srsf2b (Serine/arginine-rich splicing factor 2), Danio rerio [Q6NZT9]

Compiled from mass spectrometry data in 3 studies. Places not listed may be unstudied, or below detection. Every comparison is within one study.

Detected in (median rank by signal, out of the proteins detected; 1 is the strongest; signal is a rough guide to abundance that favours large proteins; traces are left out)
liver | no. 530 of 5200 (1 study)
sperm | no. 1300 of 4700 (1 study)
PAC2 cells | no. 3000 of 6400 (1 study)